Golgi-targeted Mgat2-TurboID proximity labeling versus no-ligase control in Drosophila larval fat body (non-ablated, 6 h)

The Golgi enzyme Mgat2, which adds N-acetylglucosamine during complex N-glycan synthesis, was fused to the biotin ligase TurboID and expressed in the fat body of biotin-fed larvae so that proteins passing near it become biotinylated. Labeled proteins were captured on NeutrAvidin beads and compared with captures from larvae expressing lacZ and no ligase. These larvae lacked the wing disc ablation system and were collected six hours into the sampling window used for a disc-repair time course.

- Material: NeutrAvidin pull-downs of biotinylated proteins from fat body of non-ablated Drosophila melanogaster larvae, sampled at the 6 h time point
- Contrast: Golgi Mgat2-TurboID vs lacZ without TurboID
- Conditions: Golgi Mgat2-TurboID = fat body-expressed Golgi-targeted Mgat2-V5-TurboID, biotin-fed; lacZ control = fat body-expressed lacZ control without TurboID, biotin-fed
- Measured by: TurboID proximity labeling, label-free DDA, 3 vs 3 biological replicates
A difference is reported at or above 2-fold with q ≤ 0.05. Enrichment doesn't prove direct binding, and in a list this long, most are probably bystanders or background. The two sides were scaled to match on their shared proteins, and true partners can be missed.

Of 744 proteins compared, 215 were enriched.

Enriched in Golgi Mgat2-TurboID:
- LDLR chaperone boca (boca)  3200-fold, 3/3 agree
- RE58433p (Creld)  2400-fold, 3/3 agree
- Calcyclin-binding protein (Dmel\CG3226)  670-fold, 3/3 agree
- Protein disulfide-isomerase (ERp60)  290-fold, 3/3 agree
- DnaJ homolog shv (shv)  230-fold, 3/3 agree
- Canopy b (anon-WO0118547.323)  230-fold, 3/3 agree
- Nodal modulator 3 (Dmel\CG1371)  220-fold, 3/3 agree
- Protein disulfide-isomerase A6 homolog (CaBP1)  200-fold, 3/3 agree
- Calreticulin, isoform B (Calr)  200-fold, 3/3 agree
- CG9911, isoform A (CG9911)  200-fold, 3/3 agree
- RH15675p (Dmel\CG16713)  190-fold, 3/3 agree
- Nuclear pore membrane glycoprotein 210 (Gp210)  180-fold, 3/3 agree
- Ergic53, isoform A (ergic53)  170-fold, 3/3 agree
- Larval serum protein 1 alpha chain (Lsp1alpha)  160-fold, 3/3 agree
- T-complex protein 1 subunit theta (CCT8)  160-fold, 3/3 agree
- Reticulocalbin-3 (scf)  150-fold, 3/3 agree
- NTPase, isoform F (NTPase)  150-fold, 3/3 agree
- CG8100, isoform A (Dmel\CG8100)  150-fold, 3/3 agree
- Adipocyte plasma membrane-associated protein Hemomucin (Hmu)  130-fold, 3/3 agree
- Calnexin 99A, isoform A (Cnx99A)  120-fold, 3/3 agree
- Nucleobindin 1 (NUCB1)  120-fold, 3/3 agree
- Malectin domain-containing protein (Dmel\CG9257)  120-fold, 3/3 agree
- SD07518p (Spp)  120-fold, 3/3 agree
- Protein disulfide-isomerase (Pdi)  110-fold, 3/3 agree
- Endoplasmic reticulum-Golgi intermediate compartment protein 3 (Dmel\CG7011)  100-fold, 3/3 agree
- Nuclear migration protein nudC (nudC)  87-fold, 3/3 agree
- LD25575p (P58IPK)  86-fold, 3/3 agree
- CG2918, isoform A (EG:25E8.1)  83-fold, 3/3 agree
- Epoxide hydrolase (Jheh2)  82-fold, 3/3 agree
- Laminin subunit alpha (LanA)  78-fold, 3/3 agree
- CG9512, isoform A (CG9512)  73-fold, 3/3 agree
- GEO07291p1 (Obp99c)  69-fold, 3/3 agree
- GH20802p (Dmel\CG2233)  66-fold, 3/3 agree
- Fondue, isoform B (fon)  63-fold, 3/3 agree
- Uncharacterized protein, isoform T (CG34417)  63-fold, 3/3 agree
- PAT complex subunit CCDC47 (Dmel\CG17593)  57-fold, 3/3 agree
- Nucleotide exchange factor Sil1 (Sil1)  54-fold, 3/3 agree
- alpha-1,2-Mannosidase (Edem2)  51-fold, 3/3 agree
- Ero1-like protein (Ero1L)  49-fold, 3/3 agree
- Heat shock 70-kDa protein cognate 3, isoform E (Hsc70-3)  47-fold, 3/3 agree
- CG9691, isoform A (CG9691)  47-fold, 3/3 agree
- CG2444, isoform A (CG2444)  41-fold, 3/3 agree
- Larval serum protein 1 beta, isoform B (Lsp1beta)  39-fold, 3/3 agree
- Selenoprotein F (Sep15)  30-fold, 3/3 agree
- Peptidyl-alpha-hydroxyglycine-alpha-amidating lyase 1, isoform C (Pal1)  29-fold, 3/3 agree
- RE12073p (Trabd)  29-fold, 3/3 agree
- Mitochondrial-processing peptidase subunit alpha (Mppa)  28-fold, 3/3 agree
- Glycoprotein 93 (Gp93)  27-fold, 3/3 agree
- Nimrod C2, isoform B (NimC2)  26-fold, 3/3 agree
- CG3887, isoform B (CG3887)  26-fold, 3/3 agree
- Uncharacterized protein, isoform F (BcDNA:GH09028)  24-fold, 3/3 agree
- UDP-glucose:glycoprotein glucosyltransferase (Uggt)  24-fold, 3/3 agree
- Rudhira, isoform C (rudhira)  24-fold, 3/3 agree
- serine--tRNA ligase (SerRS)  22-fold, 3/3 agree
- GH11935p (Ostgamma)  21-fold, 3/3 agree
- Lipin isoform K (Lpin)  20-fold, 3/3 agree
- Phospholipase A2 (CG1672)  19-fold, 3/3 agree
- Dementin, isoform H (Dmtn)  19-fold, 3/3 agree
- Cytosolic Prostaglandin E synthase (cPges)  19-fold, 3/3 agree
- Lingerer, isoform K (lig)  18-fold, 3/3 agree
- Transgelin (Chd64)  17-fold, 3/3 agree
- Plexin A, isoform A (PlexA)  16-fold, 3/3 agree
- CD98 heavy chain, isoform D (CD98hc)  15-fold, 3/3 agree
- Lectin type C (lectin-28C)  14-fold, 3/3 agree
- Nicalin (CG4972-RA)  13-fold, 3/3 agree
- Eukaryotic translation initiation factor 3 subunit B (eIF3b)  12-fold, 3/3 agree
- Laminin subunit gamma-1 (LanB2)  12-fold, 3/3 agree
- Torsin-like protein (Torsin)  12-fold, 3/3 agree
- Peptidase S1 domain-containing protein (Dmel\CG6067)  12-fold, 3/3 agree
- Glycylpeptide N-tetradecanoyltransferase (Nmt)  12-fold, 3/3 agree
- Prolyl 4-hydroxylase alpha-related protein PH4[alpha]EFB (PH4alphaEFB)  11-fold, 3/3 agree
- LD12946p (MSBP)  11-fold, 3/3 agree
- Nuclear pore complex protein Nup50 (Nup50)  10-fold, 3/3 agree
- GEO09079p1 (Obp99b)  9.4-fold, 3/3 agree
- Thioredoxin domain-containing protein 5 homolog (prtp)  9.4-fold, 3/3 agree
- Larval serum protein 1 gamma chain (Lsp1gamma)  9.3-fold, 3/3 agree
- Fructose-bisphosphate aldolase (Ald)  8.8-fold, 3/3 agree
- D-Importin 7/RanBP7 (msk)  8.8-fold, 3/3 agree
- LDL receptor protein 1, isoform F (LRP1)  8.8-fold, 3/3 agree
- Receptor expression-enhancing protein (CG8331)  7.9-fold, 3/3 agree
- Protein 4.1 homolog (cora)  7.9-fold, 3/3 agree
- Oligosaccharyl transferase 3 (Stt3B)  7.7-fold, 3/3 agree
- CG5484, isoform C (CG5484)  7.5-fold, 3/3 agree
- FI17817p1 (Tango5)  7.3-fold, 3/3 agree
- GIGYF family protein Gyf (Gyf)  6.9-fold, 3/3 agree
- LD21067p (PAPLA1)  6.5-fold, 3/3 agree
- Glycosyltransferase 25 family member (CG31915)  6.2-fold, 3/3 agree
- Probable elongation factor 1-delta (eEF1delta)  6-fold, 3/3 agree
- CG5174, isoform O (CG5174)  5.8-fold, 3/3 agree
- CG8525, isoform A (CG8525)  5.8-fold, 3/3 agree
- Inorganic pyrophosphatase (Nurf-38)  5.6-fold, 3/3 agree
- La-related protein 1 (larp)  5.6-fold, 3/3 agree
- Fmr1, isoform G (Fmr1)  5.5-fold, 3/3 agree
- RE14391p (Sec63)  5.5-fold, 3/3 agree
- NAT1, isoform D (NAT1)  5.2-fold, 3/3 agree
- Vacuolar H[+]-ATPase 55kD subunit, isoform C (Vha55)  5.1-fold, 3/3 agree
- Ribosome quality control complex subunit NEMF homolog (Clbn)  5-fold, 3/3 agree
- Dolichyl-diphosphooligosaccharide--protein glycosyltransferase subunit 2 (OstDelta)  5-fold, 3/3 agree
- Fat-body protein 1 (Fbp1)  4.9-fold, 3/3 agree
- LP18708p (nocte)  4.8-fold, 3/3 agree
- Larval serum protein 2, isoform B (Lsp2)  4.7-fold, 3/3 agree
- GH01724p (p47)  4.5-fold, 3/3 agree
- Procollagen-lysine,2-oxoglutarate 5-dioxygenase (Plod)  4.3-fold, 3/3 agree
- glycerol kinase (Gk2)  4.2-fold, 3/3 agree
- LD45603p (EP(3)3622)  4.1-fold, 3/3 agree
- Protein phosphatase PP2A regulatory subunit A (Pp2A-29B)  3.9-fold, 3/3 agree
- Dihydropyrimidine dehydrogenase (su(r))  3.8-fold, 3/3 agree
- LD40707p (l(1)G0289)  3.7-fold, 3/3 agree
- RE15216p (Dmel\CG33217)  3.7-fold, 3/3 agree
- RNA-binding protein 4F (Rnp4F)  3.6-fold, 3/3 agree
- Eukaryotic translation initiation factor 2-alpha kinase (PEK)  3.6-fold, 3/3 agree
- Reticulon-like protein (Rtnl1)  3.5-fold, 3/3 agree
- Shibire, isoform N (shi)  3.5-fold, 3/3 agree
- CG8108, isoform A (BcDNA:GH07921)  3.4-fold, 3/3 agree
- CG3702, isoform A (CG3702)  3.4-fold, 3/3 agree
- Coatomer subunit beta' (beta'COP)  3.3-fold, 3/3 agree
- Microsomal triacylglycerol transfer protein (Mtp)  3.2-fold, 3/3 agree
- CG8129, isoform B (CG8129)  3.1-fold, 3/3 agree
- Nucleolar protein 58 (nop5)  3.1-fold, 3/3 agree
- Ectoderm-expressed 4, isoform I (Ect4)  2.9-fold, 3/3 agree
- Jabba, isoform C (Jabba)  2.8-fold, 3/3 agree
- GEO12513p1 (RpS14b)  2.7-fold, 3/3 agree
- GH06117p (pst)  2.7-fold, 3/3 agree
- Malic enzyme (Men)  2.7-fold, 3/3 agree
- Dolichyl-diphosphooligosaccharide--protein glycosyltransferase subunit 1 (CG33303)  2.7-fold, 3/3 agree
- Unc-115a, isoform B (Unc-115a)  2.6-fold, 3/3 agree
- T-complex protein 1 subunit beta (CCT2)  2.6-fold, 3/3 agree
- CG15717-PA (Dmel\CG15717)  2.6-fold, 3/3 agree
- Kruppel homolog 2, isoform C (Kr-h2)  2.6-fold, 3/3 agree
- AT01533p (Tmem214)  2.5-fold, 3/3 agree
- Eukaryotic initiation factor 4B (eIF4B)  2.4-fold, 3/3 agree
- Intermembrane lipid transfer protein Vps13 (Vps13)  2.3-fold, 3/3 agree
- Sec22 ortholog, isoform B (Sec22)  2.2-fold, 3/3 agree
- Eukaryotic translation initiation factor 4E-binding protein Mextli (mxt)  2.2-fold, 3/3 agree
- LD21576p (Nap1)  2.2-fold, 3/3 agree
- Translocon-associated protein subunit delta (Tapdelta)  2.2-fold, 3/3 agree
- Protein lava lamp (lva)  2.1-fold, 3/3 agree
- Sarcolemmal membrane-associated protein (Slmap)  2.1-fold, 3/3 agree
- BIR repeat containing ubiquitin-conjugating enzyme, isoform B (Bruce)  2.1-fold, 3/3 agree
- LD30746p (loj)  2.1-fold, 3/3 agree
- Gelsolin (Gel)  2.1-fold, 3/3 agree
- Surfeit locus protein 4 homolog (Surf4)  2-fold, 3/3 agree
- Calcium-transporting ATPase sarcoplasmic/endoplasmic reticulum type (SERCA)  2-fold, 3/3 agree
- 6-phosphofructo 2-kinase/fructose 2,6-bisphosphatase long form (Pfrx)  2-fold, 3/3 agree
- GH15894p (cg2736)  2-fold, 3/3 agree
- Aluminum tubes, isoform G (alt)  2-fold, 3/3 agree

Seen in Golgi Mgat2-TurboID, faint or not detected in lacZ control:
- Alpha-1,6-mannosyl-glycoprotein 2-beta-N-acetylglucosaminyltransferase (Mgat2)  3/3 replicates
- Transport and Golgi organization protein 1 (Tango1)  3/3 replicates
- LD29322p (Dmel\CG8507)  3/3 replicates
- Uncharacterized protein, isoform C (CG12213)  3/3 replicates
- Ferritin (Fer2LCH)  3/3 replicates
- Ferritin heavy chain (Fer1HCH)  3/3 replicates
- thioredoxin-dependent peroxiredoxin (Prx4)  3/3 replicates
- alpha-1,2-Mannosidase (alpha-Man-Ib)  3/3 replicates
- Immune induced molecule 33, isoform A (IM33)  3/3 replicates
- Aspartyl beta-hydroxylase, isoform L (Asph)  3/3 replicates
- Golgi complex-localized glycoprotein 1, isoform B (Glg1)  3/3 replicates
- Uncharacterized protein, isoform A (CG17271)  3/3 replicates
- Protein Turandot A (TotA)  3/3 replicates
- Cuticular protein 49Ac, isoform C (Cpr49Ac)  3/3 replicates
- Lysosome-associated membrane glycoprotein 5 (Lamp1)  3/3 replicates
- GCS light chain (Gclm)  3/3 replicates
- Galactosylgalactosylxylosylprotein 3-beta-glucuronosyltransferase I (GlcAT-I)  3/3 replicates
- Synaptotagmin 1 (Syt1)  3/3 replicates
- Mesencephalic astrocyte-derived neurotrophic factor homolog (Manf)  3/3 replicates
- Hrd3, isoform A (Hrd3)  3/3 replicates
- Uncharacterized protein, isoform F (CG42354)  3/3 replicates
- Syndecan (Sdc)  3/3 replicates
- Epoxide hydrolase (Jheh3)  3/3 replicates
- Electron transfer flavoprotein regulatory factor 1 homolog (osi)  3/3 replicates
- Peptidylprolyl isomerase (FKBP59)  3/3 replicates
- Tetratricopeptide repeat protein 1 (Ttc1)  3/3 replicates
- Peptidase S1 domain-containing protein (CG30091)  3/3 replicates
- Gp150, isoform D (Gp150)  3/3 replicates
- CG5390, isoform A (CG5390-RA)  3/3 replicates
- GH11385p (Irc)  3/3 replicates
- CG7556, isoform A (CG7556)  3/3 replicates
- Uncharacterized protein, isoform A (CG18858)  3/3 replicates
- Klaroid, isoform D (koi)  3/3 replicates
- UDP-glucuronosyltransferase (BEST:GH09393)  3/3 replicates
- Jaguar, isoform L (jar)  3/3 replicates
- Stromal interaction molecule homolog (Stim)  3/3 replicates
- Integrin beta (mys)  3/3 replicates
- N-acetylgalactosaminyltransferase 7 (Pgant7)  3/3 replicates
- Signal recognition particle receptor subunit beta (SrpRbeta)  3/3 replicates
- CD109 antigen (Tep2)  3/3 replicates
- Transport and golgi organization 13, isoform F (Tango13)  3/3 replicates
- Enhancer of mRNA-decapping protein 4 homolog (Ge-1)  3/3 replicates
- Transmembrane protein 131 homolog (Tmem131)  3/3 replicates
- Protein windpipe (wdp)  3/3 replicates
- Integrin alpha-PS2 (if)  3/3 replicates
- Autophagy-related 18a, isoform E (Atg18a)  3/3 replicates
- Draper, isoform E (drpr)  3/3 replicates
- SREBP cleavage activating protein (SCAP)  3/3 replicates
- GM09977p (anon-WO0172774.138)  3/3 replicates
- RING-type E3 ubiquitin transferase (sordd2)  3/3 replicates
- ATP synthase F1 subunit epsilon (BcDNA:RE33866)  3/3 replicates
- CG2698, isoform D (CG2698)  3/3 replicates
- Liquid facets-Related, isoform D (lqfR)  3/3 replicates
- Proton-coupled amino acid transporter-like protein pathetic (path)  3/3 replicates
- Enhancer of mRNA-decapping protein 3 (Edc3)  3/3 replicates
- LD18032p (CG17465)  3/3 replicates
- CG7414, isoform D (anon-WO0118547.243)  3/3 replicates
- Phosphotransferase (Hex-A)  3/3 replicates
- alpha-1,2-Mannosidase (Edem1)  3/3 replicates
- Equilibrative nucleoside transporter 2, isoform A (Ent2)  3/3 replicates
- Glucosidase 2 beta subunit, isoform A (GCS2beta)  3/3 replicates
- ADP-ribosylation factor GTPase activating protein 1, isoform A (ArfGAP1)  3/3 replicates
- Adenosylhomocysteinase (Ahcy)  3/3 replicates
- Anamorsin homolog (CIAPIN1)  3/3 replicates
- Inosine-5'-monophosphate dehydrogenase (ras)  3/3 replicates
- Lamin Dm0 (Lam)  3/3 replicates
- AT24407p (Dmel\CG31974)  3/3 replicates
- GH23568p (parvin)  3/3 replicates
- CG1307, isoform C (CG1307)  3/3 replicates

Most top hits are ER lumenal chaperones and folding factors (boca, Creld, ERp60, calreticulin, calnexin 99A, shv) and ER–Golgi cargo receptors such as ergic53, reflecting the fusion's passage through the early secretory pathway. Secreted fat body products, including both ferritin subunits, Turandot A and IM33, were detected only in the labeled samples. A few cytosolic proteins such as CCT8 and transgelin are also enriched.